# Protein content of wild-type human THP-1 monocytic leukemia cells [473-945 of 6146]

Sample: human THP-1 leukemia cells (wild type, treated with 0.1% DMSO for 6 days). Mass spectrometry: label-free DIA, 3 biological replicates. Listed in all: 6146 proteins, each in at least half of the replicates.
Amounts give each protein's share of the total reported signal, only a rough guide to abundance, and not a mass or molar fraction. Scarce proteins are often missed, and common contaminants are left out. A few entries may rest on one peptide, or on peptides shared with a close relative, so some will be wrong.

Sodium/potassium-transporting ATPase subunit alpha-1 (ATP1A1): 0.041%; Glucose-6-phosphate 1-dehydrogenase (G6PD): 0.041%; U2 small nuclear ribonucleoprotein B'' (SNRPB2): 0.041%; Heat shock protein 75 kDa, mitochondrial (TRAP1): 0.041%; RuvB-like 1 (RUVBL1): 0.04%; 26S proteasome regulatory subunit 4 (PSMC1): 0.04%; mRNA turnover protein 4 homolog (MRTO4): 0.04%; Dachshund homolog 1 (DACH1): 0.04%; Protein DEK (DEK): 0.04%; Farnesyl pyrophosphate synthase (FDPS): 0.04%; Vasodilator-stimulated phosphoprotein (VASP): 0.04%; Nuclear pore complex protein Nup93 (NUP93): 0.04%; Ubiquitin-like modifier-activating enzyme 1 (UBA1): 0.04%; Heterogeneous nuclear ribonucleoprotein A/B (HNRNPAB): 0.04%; Heterogeneous nuclear ribonucleoprotein A0 (HNRNPA0): 0.04%; Mitochondrial import inner membrane translocase subunit TIM50 (TIMM50): 0.04%; Calcyclin-binding protein (CACYBP): 0.04%; Ubiquitin thioesterase OTUB1 (OTUB1): 0.04%; Splicing factor 3B subunit 2 (SF3B2): 0.04%; ATP-dependent RNA helicase DHX15 (DHX15): 0.04%.
Adenylosuccinate lyase (ADSL): 0.039%; Progranulin (GRN): 0.039%; Palmitoyl-protein thioesterase 1 (PPT1): 0.039%; Splicing factor 3B subunit 3 (SF3B3): 0.039%; ATP-dependent DNA helicase Q5 (RECQL5): 0.039%; Tubulin-folding cofactor B (TBCB): 0.039%; LIM and SH3 domain protein 1 (LASP1): 0.039%; C-1-tetrahydrofolate synthase, cytoplasmic (MTHFD1): 0.038%; Small ribosomal subunit protein eS4, Y isoform 1 (RPS4Y1): 0.038%; Dehydrogenase/reductase SDR family member 6 (BDH2): 0.038%; Programmed cell death protein 4 (PDCD4): 0.038%; Protein FAM162A (FAM162A): 0.038%; Histone acetyltransferase type B catalytic subunit (HAT1): 0.038%; U5 small nuclear ribonucleoprotein 200 kDa helicase (SNRNP200): 0.038%; Vesicular integral-membrane protein VIP36 (LMAN2): 0.038%; Ras-related protein Rab-7a (RAB7A): 0.038%; NAD(P) transhydrogenase, mitochondrial (NNT): 0.038%; Proto-oncogene vav (VAV1): 0.038%; Eukaryotic translation initiation factor 3 subunit E (EIF3E): 0.037%; Acetyl-CoA acetyltransferase, cytosolic (ACAT2): 0.037%.
Ras GTPase-activating protein-binding protein 2 (G3BP2): 0.037%; GMP synthase [glutamine-hydrolyzing] (GMPS): 0.037%; Serine/arginine-rich splicing factor 5 (SRSF5): 0.037%; Very-long-chain 3-oxoacyl-CoA reductase (HSD17B12): 0.037%; Lamin-B2 (LMNB2): 0.037%; Splicing factor 3B subunit 1 (SF3B1): 0.037%; Histone-binding protein RBBP7 (RBBP7): 0.037%; Ribonuclease T2 (RNASET2): 0.037%; Heterogeneous nuclear ribonucleoprotein D-like (HNRNPDL): 0.037%; Thyroid hormone receptor-associated protein 3 (THRAP3): 0.037%; Isocitrate dehydrogenase [NADP] cytoplasmic (IDH1): 0.037%; 26S proteasome non-ATPase regulatory subunit 7 (PSMD7): 0.037%; Acetyl-CoA acetyltransferase, mitochondrial (ACAT1): 0.036%; Transmembrane emp24 domain-containing protein 10 (TMED10): 0.036%; Deoxynucleoside triphosphate triphosphohydrolase SAMHD1 (SAMHD1): 0.036%; Argininosuccinate synthase (ASS1): 0.036%; Histone deacetylase complex subunit SAP18 (SAP18): 0.036%; SAP domain-containing ribonucleoprotein (SARNP): 0.036%; Procollagen galactosyltransferase 1 (COLGALT1): 0.036%; CTP synthase 1 (CTPS1): 0.036%.
Ubiquitin-conjugating enzyme E2 L3 (UBE2L3): 0.036%; Phosphopentomutase (PGM2): 0.036%; FRAS1-related extracellular matrix protein 3 (FREM3): 0.036%; Proteasome subunit beta type-6 (PSMB6): 0.036%; Eukaryotic translation initiation factor 3 subunit D (EIF3D): 0.036%; Mitochondrial import receptor subunit TOM7 homolog (TOMM7): 0.036%; Fermitin family homolog 3 (FERMT3): 0.036%; 26S proteasome non-ATPase regulatory subunit 11 (PSMD11): 0.035%; Far upstream element-binding protein 1 (FUBP1): 0.035%; Cyclin-dependent kinase 1 (CDK1): 0.035%; Gametocyte-specific factor 1 (GTSF1): 0.035%; U6 snRNA-associated Sm-like protein LSm7 (LSM7): 0.035%; DNA repair nuclease/redox regulator APEX1 (APEX1): 0.035%; Small ribosomal subunit protein eS27 (RPS27): 0.035%; Annexin A4 (ANXA4): 0.035%; NACA: 0.035%; 26S proteasome regulatory subunit 6B (PSMC4): 0.035%; Trifunctional enzyme subunit alpha, mitochondrial (HADHA): 0.035%; Eukaryotic translation initiation factor 2 subunit 1 (EIF2S1): 0.035%; U1 small nuclear ribonucleoprotein 70 kDa (SNRNP70): 0.035%.
Eukaryotic translation initiation factor 2 subunit 2 (EIF2S2): 0.034%; DnaJ homolog subfamily A member 1 (DNAJA1): 0.034%; Splicing factor 3A subunit 2 (SF3A2): 0.034%; S-phase kinase-associated protein 1 (SKP1): 0.034%; Eukaryotic translation initiation factor 3 subunit L (EIF3L): 0.034%; Small nuclear ribonucleoprotein Sm D1 (SNRPD1): 0.034%; General transcription factor II-I (GTF2I): 0.034%; eIF5-mimic protein 2 (BZW1): 0.034%; Small ribosomal subunit protein eS12 (RPS12): 0.034%; V-type proton ATPase catalytic subunit A (ATP6V1A): 0.034%; Annexin A2 (ANXA2): 0.034%; Importin-7 (IPO7): 0.034%; HLA class I histocompatibility antigen, A alpha chain (HLA-A): 0.034%; Prolyl 4-hydroxylase subunit alpha-1 (P4HA1): 0.034%; 26S proteasome non-ATPase regulatory subunit 6 (PSMD6): 0.034%; Translin (TSN): 0.034%; Peptidyl-prolyl cis-trans isomerase F, mitochondrial (PPIF): 0.034%; Aspartate aminotransferase, mitochondrial (GOT2): 0.034%; CD63 antigen (CD63): 0.033%; L-xylulose reductase (DCXR): 0.033%.
Poly(rC)-binding protein 2 (PCBP2): 0.033%; Eukaryotic translation initiation factor 3 subunit K (EIF3K): 0.033%; Inositol-3-phosphate synthase 1 (ISYNA1): 0.033%; ATP-dependent RNA helicase DDX3X (DDX3X): 0.033%; Apoptosis inhibitor 5 (API5): 0.033%; Actin-like protein 6A (ACTL6A): 0.033%; PHD finger-like domain-containing protein 5A (PHF5A): 0.033%; Tricarboxylate transport protein, mitochondrial (SLC25A1): 0.033%; F-box/LRR-repeat protein 17 (FBXL17): 0.033%; CDKN2A-interacting protein (CDKN2AIP): 0.033%; Septin-7 (SEPTIN7): 0.033%; Protein unc-45 homolog A (UNC45A): 0.033%; SWI/SNF complex subunit SMARCC1 (SMARCC1): 0.033%; Glycine--tRNA ligase (GARS1): 0.033%; NPC intracellular cholesterol transporter 2 (NPC2): 0.033%; Acyl-CoA 6-desaturase (FADS2): 0.033%; Coronin-1C (CORO1C): 0.033%; Vigilin (HDLBP): 0.033%; Protein phosphatase 1G (PPM1G): 0.033%; Ribosomal RNA small subunit methyltransferase NEP1 (EMG1): 0.033%.
Serine/arginine repetitive matrix protein 2 (SRRM2): 0.033%; RNA-binding protein 3 (RBM3): 0.033%; Chloride intracellular channel protein 4 (CLIC4): 0.032%; Serine/threonine-protein phosphatase PP1-alpha catalytic subunit (PPP1CA): 0.032%; Macrophage migration inhibitory factor (MIF): 0.032%; U6 snRNA-associated Sm-like protein LSm8 (LSM8): 0.032%; Serine/arginine repetitive matrix protein 1 (SRRM1): 0.032%; Serine-threonine kinase receptor-associated protein (STRAP): 0.032%; H/ACA ribonucleoprotein complex subunit DKC1 (DKC1): 0.032%; E3 ubiquitin-protein ligase BRE1A (RNF20): 0.032%; Prolyl 3-hydroxylase 1 (P3H1): 0.032%; U6 snRNA-associated Sm-like protein LSm4 (LSM4): 0.032%; Phenylalanine--tRNA ligase alpha subunit (FARSA): 0.032%; Heterochromatin protein 1-binding protein 3 (HP1BP3): 0.032%; NADH dehydrogenase [ubiquinone] 1 alpha subcomplex subunit 13 (NDUFA13): 0.032%; DNA-directed RNA polymerase I subunit RPA1 (POLR1A): 0.032%; Isoleucine--tRNA ligase, cytoplasmic (IARS1): 0.032%; Barrier-to-autointegration factor (BANF1): 0.031%; Eukaryotic peptide chain release factor subunit 1 (ETF1): 0.031%; RNA-binding protein 8A (RBM8A): 0.031%.
Ubiquitin-fold modifier-conjugating enzyme 1 (UFC1): 0.031%; Calpain small subunit 1 (CAPNS1): 0.031%; Twinfilin-2 (TWF2): 0.031%; Estradiol 17-beta-dehydrogenase 11 (HSD17B11): 0.031%; Serrate RNA effector molecule homolog (SRRT): 0.031%; Prefoldin subunit 2 (PFDN2): 0.031%; Coatomer subunit delta (ARCN1): 0.031%; Cytoplasmic dynein 1 heavy chain 1 (DYNC1H1): 0.031%; Syntaxin-7 (STX7): 0.031%; RNA-binding protein 39 (RBM39): 0.031%; Protein transport protein Sec23B (SEC23B): 0.031%; Histone deacetylase 1 (HDAC1): 0.031%; Heterogeneous nuclear ribonucleoprotein H3 (HNRNPH3): 0.031%; Aminoacyl tRNA synthase complex-interacting multifunctional protein 1 (AIMP1): 0.03%; Ribonuclease inhibitor (RNH1): 0.03%; Cytochrome b-c1 complex subunit 1, mitochondrial (UQCRC1): 0.03%; V-type proton ATPase subunit E 1 (ATP6V1E1): 0.03%; Prelamin-A/C (LMNA): 0.03%; Thymosin beta-4 (TMSB4X): 0.03%; Large ribosomal subunit protein eL24 (RPL24): 0.03%.
Tyrosine--tRNA ligase, cytoplasmic (YARS1): 0.03%; Tubulin beta-6 chain (TUBB6): 0.03%; Prolyl endopeptidase (PREP): 0.03%; Serine/threonine-protein phosphatase 5 (PPP5C): 0.03%; Long-chain-fatty-acid--CoA ligase 4 (ACSL4): 0.03%; Transferrin receptor protein 1 (TFRC): 0.03%; Myristoylated alanine-rich C-kinase substrate (MARCKS): 0.03%; Mitochondrial carrier homolog 2 (MTCH2): 0.03%; Septin-11 (SEPTIN11): 0.03%; Ras-related protein Rab-14 (RAB14): 0.03%; Protein transport protein Sec31A (SEC31A): 0.03%; Probable ATP-dependent RNA helicase DDX46 (DDX46): 0.029%; Proteasome subunit alpha type-4 (PSMA4): 0.029%; DNA topoisomerase 2-beta (TOP2B): 0.029%; HLA class II histocompatibility antigen, DRB1 beta chain (HLA-DRB1): 0.029%; ADP-ribosylation factor 4 (ARF4): 0.029%; Programmed cell death protein 5 (PDCD5): 0.029%; Heat shock 70 kDa protein 4 (HSPA4): 0.029%; Signal recognition particle receptor subunit beta (SRPRB): 0.029%; Leucine-rich repeat-containing protein 59 (LRRC59): 0.029%.
Large ribosomal subunit protein eL42 (RPL36A): 0.029%; Zinc finger CCCH domain-containing protein 15 (ZC3H15): 0.029%; Endothelial differentiation-related factor 1 (EDF1): 0.029%; Charged multivesicular body protein 4b (CHMP4B): 0.029%; Chromodomain-helicase-DNA-binding protein 4 (CHD4): 0.029%; Adhesion G protein-coupled receptor E5 (ADGRE5): 0.028%; Trifunctional purine biosynthetic protein adenosine-3 (GART): 0.028%; Alkyldihydroxyacetonephosphate synthase, peroxisomal (AGPS): 0.028%; BET1-like protein (BET1L): 0.028%; Azurocidin (AZU1): 0.028%; Ran GTPase-activating protein 1 (RANGAP1): 0.028%; Pre-mRNA-processing-splicing factor 8 (PRPF8): 0.028%; Pleckstrin (PLEK): 0.028%; PDZ and LIM domain protein 1 (PDLIM1): 0.028%; Proteasome subunit beta type-3 (PSMB3): 0.028%; Single-stranded DNA-binding protein, mitochondrial (SSBP1): 0.028%; CUGBP Elav-like family member 2 (CELF2): 0.028%; Electron transfer flavoprotein subunit alpha, mitochondrial (ETFA): 0.028%; Adenine phosphoribosyltransferase (APRT): 0.028%; Dolichyl-diphosphooligosaccharide--protein glycosyltransferase subunit STT3A (STT3A): 0.028%.
Proteasome subunit beta type-9 (PSMB9): 0.028%; Glycylpeptide N-tetradecanoyltransferase 1 (NMT1): 0.028%; Signal peptidase complex subunit 1 (SPCS1): 0.028%; Nucleolar and coiled-body phosphoprotein 1 (NOLC1): 0.028%; Phosphatidylinositol 3,4,5-trisphosphate 5-phosphatase 1 (INPP5D): 0.028%; Tyrosine-protein phosphatase non-receptor type 6 (PTPN6): 0.028%; Luc7-like protein 3 (LUC7L3): 0.028%; Peptidyl-prolyl cis-trans isomerase-like 1 (PPIL1): 0.028%; Ashwin (C2orf49): 0.028%; 26S proteasome non-ATPase regulatory subunit 3 (PSMD3): 0.028%; Ubiquitin-conjugating enzyme E2 K (UBE2K): 0.027%; Fructose-bisphosphate aldolase C (ALDOC): 0.027%; Eukaryotic translation initiation factor 5B (EIF5B): 0.027%; Nucleolar protein 11 (NOL11): 0.027%; Transportin-1 (TNPO1): 0.027%; Asparagine--tRNA ligase, cytoplasmic (NARS1): 0.027%; Nucleosome assembly protein 1-like 1 (NAP1L1): 0.027%; SWI/SNF-related matrix-associated actin-dependent regulator of chromatin subfamily B member 1 (SMARCB1): 0.027%; Putative RNA-binding protein Luc7-like 2 (LUC7L2): 0.027%; Enoyl-CoA hydratase, mitochondrial (ECHS1): 0.027%.
Probable ATP-dependent RNA helicase DDX6 (DDX6): 0.027%; Tubulin-like protein alpha-4B (TUBA4B): 0.027%; Protein arginine N-methyltransferase 1 (PRMT1): 0.027%; Poly(U)-binding-splicing factor PUF60 (PUF60): 0.027%; Protein NipSnap homolog 1 (NIPSNAP1): 0.027%; Histone deacetylase 2 (HDAC2): 0.027%; NADH dehydrogenase [ubiquinone] flavoprotein 1, mitochondrial (NDUFV1): 0.027%; Rho GTPase-activating protein 15 (ARHGAP15): 0.027%; Valine--tRNA ligase (VARS1): 0.027%; Nuclear transport factor 2 (NUTF2): 0.027%; Rap1 GTPase-GDP dissociation stimulator 1 (RAP1GDS1): 0.027%; Non-histone chromosomal protein HMG-14 (HMGN1): 0.027%; Cytochrome c oxidase subunit 2 (MT-CO2): 0.027%; Integrin beta-1 (ITGB1): 0.026%; Unconventional myosin-Ig (MYO1G): 0.026%; AP-1 complex subunit gamma-1 (AP1G1): 0.026%; Arsenite methyltransferase (AS3MT): 0.026%; Ubiquitin carboxyl-terminal hydrolase 14 (USP14): 0.026%; Ras suppressor protein 1 (RSU1): 0.026%; U1 small nuclear ribonucleoprotein C (SNRPC): 0.026%.
Rho GTPase-activating protein 1 (ARHGAP1): 0.026%; 116 kDa U5 small nuclear ribonucleoprotein component (EFTUD2): 0.026%; Scaffold attachment factor B1 (SAFB): 0.026%; Mitochondrial import receptor subunit TOM22 homolog (TOMM22): 0.026%; Platelet-activating factor acetylhydrolase IB subunit alpha1 (PAFAH1B3): 0.026%; DNA damage-binding protein 1 (DDB1): 0.026%; Intercellular adhesion molecule 3 (ICAM3): 0.026%; Serpin H1 (SERPINH1): 0.026%; 26S proteasome non-ATPase regulatory subunit 1 (PSMD1): 0.026%; H/ACA ribonucleoprotein complex subunit 3 (NOP10): 0.026%; Tubulin--tyrosine ligase-like protein 12 (TTLL12): 0.026%; Dynamin-2 (DNM2): 0.026%; Sulfide:quinone oxidoreductase, mitochondrial (SQOR): 0.026%; Delta(14)-sterol reductase LBR (LBR): 0.026%; Hsc70-interacting protein (ST13): 0.026%; Vesicle-trafficking protein SEC22b (SEC22B): 0.026%; Mitochondrial adenyl nucleotide antiporter SLC25A24 (SLC25A24): 0.026%; Transcription factor BTF3 (BTF3): 0.026%; Cation-dependent mannose-6-phosphate receptor (M6PR): 0.026%; Nucleoprotein TPR (TPR): 0.025%.
Nucleolar protein 58 (NOP58): 0.025%; ATP synthase F(0) complex subunit j, mitochondrial (ATP5MJ): 0.025%; Tripeptidyl-peptidase 1 (TPP1): 0.025%; Heat shock 70 kDa protein 4L (HSPA4L): 0.025%; High mobility group protein B3 (HMGB3): 0.025%; 26S proteasome regulatory subunit 8 (PSMC5): 0.025%; Small nuclear ribonucleoprotein Sm D3 (SNRPD3): 0.025%; Transmembrane emp24 domain-containing protein 9 (TMED9): 0.025%; 28 kDa heat- and acid-stable phosphoprotein (PDAP1): 0.025%; Annexin A11 (ANXA11): 0.025%; Insulin-like growth factor 2 mRNA-binding protein 2 (IGF2BP2): 0.025%; Peroxiredoxin-4 (PRDX4): 0.025%; ADP-ribosyl cyclase/cyclic ADP-ribose hydrolase 2 (BST1): 0.025%; Transcription factor A, mitochondrial (TFAM): 0.025%; Calpain-1 catalytic subunit (CAPN1): 0.025%; Aflatoxin B1 aldehyde reductase member 2 (AKR7A2): 0.025%; Rho guanine nucleotide exchange factor 1 (ARHGEF1): 0.025%; ADP-dependent glucokinase (ADPGK): 0.025%; Activator of 90 kDa heat shock protein ATPase homolog 1 (AHSA1): 0.025%; Growth hormone-inducible transmembrane protein (GHITM): 0.025%.
DAZ-associated protein 1 (DAZAP1): 0.025%; Cathepsin Z (CTSZ): 0.024%; Regulator of MON1-CCZ1 complex (RMC1): 0.024%; Sideroflexin-1 (SFXN1): 0.024%; Ribosomal L1 domain-containing protein 1 (RSL1D1): 0.024%; FACT complex subunit SSRP1 (SSRP1): 0.024%; UTP--glucose-1-phosphate uridylyltransferase (UGP2): 0.024%; Protein SET (SET): 0.024%; Far upstream element-binding protein 3 (FUBP3): 0.024%; Synaptic vesicle membrane protein VAT-1 homolog (VAT1): 0.024%; Protein SON (SON): 0.024%; Structural maintenance of chromosomes protein 3 (SMC3): 0.024%; Exportin-1 (XPO1): 0.024%; 5'-3' exoribonuclease 1 (XRN1): 0.024%; Coatomer subunit beta (COPB1): 0.024%; Apoptotic chromatin condensation inducer in the nucleus (ACIN1): 0.024%; NADH dehydrogenase [ubiquinone] 1 alpha subcomplex subunit 8 (NDUFA8): 0.024%; Lymphocyte-specific protein 1 (LSP1): 0.024%; 26S proteasome regulatory subunit 10B (PSMC6): 0.024%; V-type proton ATPase subunit B, brain isoform (ATP6V1B2): 0.024%.
Ras-related protein Rab-5C (RAB5C): 0.024%; N-alpha-acetyltransferase 50 (NAA50): 0.024%; Adenylosuccinate synthetase isozyme 2 (ADSS2): 0.024%; Signal recognition particle receptor subunit alpha (SRPRA): 0.024%; Microsomal glutathione S-transferase 1 (MGST1): 0.024%; Sorting nexin-5 (SNX5): 0.024%; Alpha-actinin-2 (ACTN2): 0.024%; Myeloid cell nuclear differentiation antigen (MNDA): 0.024%; WD40 repeat-containing protein SMU1 (SMU1): 0.024%; Gamma-aminobutyric acid receptor-associated protein (GABARAP): 0.024%; Ras GTPase-activating protein-binding protein 1 (G3BP1): 0.024%; Glutathione reductase, mitochondrial (GSR): 0.024%; Probable ATP-dependent RNA helicase DDX23 (DDX23): 0.024%; Chromatin target of PRMT1 protein (CHTOP): 0.024%; Nucleolar transcription factor 1 (UBTF): 0.023%; 26S proteasome non-ATPase regulatory subunit 13 (PSMD13): 0.023%; Coiled-coil domain-containing protein 71 (CCDC71): 0.023%; Bleomycin hydrolase (BLMH): 0.023%; BUB3-interacting and GLEBS motif-containing protein ZNF207 (ZNF207): 0.023%; Metastasis-associated protein MTA2 (MTA2): 0.023%.
Exportin-2 (CSE1L): 0.023%; Ras-related protein Rab-27A (RAB27A): 0.023%; Stomatin (STOM): 0.023%; Filamin-B (FLNB): 0.023%; Heterogeneous nuclear ribonucleoprotein U-like protein 2 (HNRNPUL2): 0.023%; S-formylglutathione hydrolase (ESD): 0.023%; Carbonic anhydrase 9 (CA9): 0.023%; Phosphatidylinositol-3-phosphatase SAC1 (SACM1L): 0.023%; Structural maintenance of chromosomes protein 1A (SMC1A): 0.023%; Calpain-2 catalytic subunit (CAPN2): 0.023%; Histone RNA hairpin-binding protein (SLBP): 0.022%; COP9 signalosome complex subunit 1 (GPS1): 0.022%; 3-ketoacyl-CoA thiolase, mitochondrial (ACAA2): 0.022%; 26S proteasome regulatory subunit 6A (PSMC3): 0.022%; Medium-chain acyl-CoA ligase ACSF2, mitochondrial (ACSF2): 0.022%; 2,4-dienoyl-CoA reductase [(3E)-enoyl-CoA-producing], mitochondrial (DECR1): 0.022%; Structural maintenance of chromosomes protein 4 (SMC4): 0.022%; ATP-dependent RNA helicase DDX18 (DDX18): 0.022%; NADH dehydrogenase [ubiquinone] 1 alpha subcomplex subunit 12 (NDUFA12): 0.022%; SNW domain-containing protein 1 (SNW1): 0.022%.
Delta-1-pyrroline-5-carboxylate synthase (ALDH18A1): 0.022%; Methionine aminopeptidase 1 (METAP1): 0.022%; Hypoxanthine-guanine phosphoribosyltransferase (HPRT1): 0.022%; Mitochondrial import receptor subunit TOM20 homolog (TOMM20): 0.022%; Protein canopy homolog 3 (CNPY3): 0.022%; Pinin (PNN): 0.022%; Profilin-3 (PFN3): 0.022%; Phosphoglucomutase-1 (PGM1): 0.022%; 26S proteasome non-ATPase regulatory subunit 12 (PSMD12): 0.022%; Rho GTPase-activating protein 45 (ARHGAP45): 0.022%; Leucine-rich repeat-containing protein 47 (LRRC47): 0.022%; Lysine--tRNA ligase (KARS1): 0.022%; Pyruvate dehydrogenase E1 component subunit alpha, somatic form, mitochondrial (PDHA1): 0.022%; Peptidyl-prolyl cis-trans isomerase H (PPIH): 0.022%; Tripeptidyl-peptidase 2 (TPP2): 0.022%; Integrin-linked kinase-associated serine/threonine phosphatase 2C (ILKAP): 0.021%; U5 small nuclear ribonucleoprotein 40 kDa protein (SNRNP40): 0.021%; DnaJ homolog subfamily A member 2 (DNAJA2): 0.021%; Fumarylacetoacetase (FAH): 0.021%; Beta-hexosaminidase subunit beta (HEXB): 0.021%.
NADH dehydrogenase [ubiquinone] 1 alpha subcomplex subunit 6 (NDUFA6): 0.021%; N-alpha-acetyltransferase 15, NatA auxiliary subunit (NAA15): 0.021%; ATP-dependent 6-phosphofructokinase, liver type (PFKL): 0.021%; RNA-binding protein EWS (EWSR1): 0.021%; Phenylalanine--tRNA ligase beta subunit (FARSB): 0.021%; DNA ligase 1 (LIG1): 0.021%; Signal recognition particle subunit SRP54 (SRP54): 0.021%; WW domain-binding protein 2 (WBP2): 0.021%; NADH dehydrogenase [ubiquinone] 1 alpha subcomplex subunit 2 (NDUFA2): 0.021%; ATP-dependent RNA helicase DDX1 (DDX1): 0.021%; HLA class I histocompatibility antigen, C alpha chain (HLA-C): 0.021%; Glutathione peroxidase 7 (GPX7): 0.021%; Eukaryotic translation initiation factor 3 subunit F (EIF3F): 0.021%; Eukaryotic translation initiation factor 4 gamma 2 (EIF4G2): 0.021%; 26S proteasome non-ATPase regulatory subunit 10 (PSMD10): 0.021%; Charged multivesicular body protein 4a (CHMP4A): 0.021%; Zinc finger protein 787 (ZNF787): 0.021%; Serine/arginine-rich splicing factor 9 (SRSF9): 0.021%; Large ribosomal subunit protein P2 (RPLP2): 0.021%; Spermatid perinuclear RNA-binding protein (STRBP): 0.021%.
Ataxin-10 (ATXN10): 0.021%; MYO18A: 0.021%; Glutamine--tRNA ligase (QARS1): 0.021%; DnaJ homolog subfamily C member 7 (DNAJC7): 0.021%; Dipeptidyl peptidase 2 (DPP7): 0.021%; COP9 signalosome complex subunit 3 (COPS3): 0.021%; FAS-associated factor 1 (FAF1): 0.021%; Histone H1.10 (H1-10): 0.021%; Drebrin-like protein (DBNL): 0.021%; E3 SUMO-protein ligase RanBP2 (RANBP2): 0.021%; E3 ubiquitin/ISG15 ligase TRIM25 (TRIM25): 0.021%; Persulfide dioxygenase ETHE1, mitochondrial (ETHE1): 0.021%; 26S proteasome non-ATPase regulatory subunit 14 (PSMD14): 0.021%; Kinectin (KTN1): 0.021%; Dolichyl-diphosphooligosaccharide--protein glycosyltransferase subunit MAGT1 (MAGT1): 0.02%; Succinate--CoA ligase [ADP-forming] subunit beta, mitochondrial (SUCLA2): 0.02%; eIF5-mimic protein 1 (BZW2): 0.02%; Voltage-gated monoatomic cation channel TMEM109 (TMEM109): 0.02%; Zinc finger protein 64 (ZFP64): 0.02%; Cytoplasmic dynein 1 light intermediate chain 2 (DYNC1LI2): 0.02%.
Transmembrane emp24 domain-containing protein 7 (TMED7): 0.02%; Exosome RNA helicase MTR4 (MTREX): 0.02%; Isocitrate dehydrogenase [NAD] subunit alpha, mitochondrial (IDH3A): 0.02%; S-adenosylmethionine synthase isoform type-2 (MAT2A): 0.02%; Partner of Y14 and mago (PYM1): 0.02%; Lysosome-associated membrane glycoprotein 2 (LAMP2): 0.02%; Coatomer subunit gamma-1 (COPG1): 0.02%; Cleavage and polyadenylation specificity factor subunit 1 (CPSF1): 0.02%; Tapasin (TAPBP): 0.02%; Phosphoribosylformylglycinamidine synthase (PFAS): 0.02%; Pre-mRNA-processing factor 6 (PRPF6): 0.02%; Importin-4 (IPO4): 0.02%; Endoplasmic reticulum resident protein 44 (ERP44): 0.02%; Ubiquitin-conjugating enzyme E2 D3 (UBE2D3): 0.02%; Cell cycle and apoptosis regulator protein 2 (CCAR2): 0.02%; Eukaryotic translation initiation factor 3 subunit J (EIF3J): 0.02%; Clathrin interactor 1 (CLINT1): 0.02%; Spectrin alpha chain, non-erythrocytic 1 (SPTAN1): 0.02%; Dehydrogenase/reductase SDR family member 9 (DHRS9): 0.02%; Elongin-C (ELOC): 0.02%.
Hydroxyacyl-coenzyme A dehydrogenase, mitochondrial (HADH): 0.02%; SUMO-activating enzyme subunit 2 (UBA2): 0.02%; Melanoma-associated antigen B2 (MAGEB2): 0.02%; Galactokinase (GALK1): 0.02%; Calcium load-activated calcium channel (TMCO1): 0.02%; Translocon-associated protein subunit gamma (SSR3): 0.02%; Hydroxymethylglutaryl-CoA synthase, cytoplasmic (HMGCS1): 0.02%; H3-3B: 0.02%; Protein LSM14 homolog A (LSM14A): 0.02%; Chitinase domain-containing protein 1 (CHID1): 0.02%; 26S proteasome non-ATPase regulatory subunit 8 (PSMD8): 0.02%; Protein kinase C delta type (PRKCD): 0.02%; Eukaryotic translation initiation factor 5 (EIF5): 0.019%; Programmed cell death protein 10 (PDCD10): 0.019%; Ubiquitin carboxyl-terminal hydrolase 5 (USP5): 0.019%; Eukaryotic translation initiation factor 2A (EIF2A): 0.019%; Cold shock domain-containing protein E1 (CSDE1): 0.019%; UV excision repair protein RAD23 homolog B (RAD23B): 0.019%; Puromycin-sensitive aminopeptidase (NPEPPS): 0.019%; Phospholipase D1 (PLD1): 0.019%.
Protein SGT1 homolog (SUGT1): 0.019%; Interleukin-1 receptor-associated kinase 4 (IRAK4): 0.019%; Small glutamine-rich tetratricopeptide repeat-containing protein alpha (SGTA): 0.019%; Extended synaptotagmin-2 (ESYT2): 0.019%; Stromal membrane-associated protein 2 (SMAP2): 0.019%; Dipeptidyl peptidase 1 (CTSC): 0.019%; Alcohol dehydrogenase class-3 (ADH5): 0.019%; Large neutral amino acids transporter small subunit 1 (SLC7A5): 0.019%; Protein canopy homolog 2 (CNPY2): 0.019%; Stalled ribosome sensor GCN1 (GCN1): 0.019%; Succinate dehydrogenase [ubiquinone] iron-sulfur subunit, mitochondrial (SDHB): 0.019%; Ethanolamine-phosphate cytidylyltransferase (PCYT2): 0.019%; FAST kinase domain-containing protein 4 (TBRG4): 0.019%; Elongin-B (ELOB): 0.019%; Secretoglobin family 1C member 1 (SCGB1C1): 0.019%; ADP-ribosylation factor-like protein 8B (ARL8B): 0.019%; UMP-CMP kinase (CMPK1): 0.019%; Ribonucleoside-diphosphate reductase large subunit (RRM1): 0.019%; EF-hand domain-containing protein D2 (EFHD2): 0.019%; Cation-independent mannose-6-phosphate receptor (IGF2R): 0.019%.
Serine/threonine-protein phosphatase 6 regulatory subunit 1 (PPP6R1): 0.019%; Thioredoxin domain-containing protein 5 (TXNDC5): 0.019%; Cyclin-G-associated kinase (GAK): 0.019%; Proteasome subunit beta type-5 (PSMB5): 0.019%; Leukosialin (SPN): 0.019%; Splicing factor 3B subunit 6 (SF3B6): 0.019%; Ribosomal protein S6 kinase alpha-1 (RPS6KA1): 0.019%; Carboxypeptidase D (CPD): 0.019%; Thioredoxin domain-containing protein 12 (TXNDC12): 0.019%; N-alpha-acetyltransferase 10 (NAA10): 0.019%; 11-beta-hydroxysteroid dehydrogenase type 2 (HSD11B2): 0.019%; Signal recognition particle subunit SRP72 (SRP72): 0.019%; UBX domain-containing protein 7 (UBXN7): 0.019%.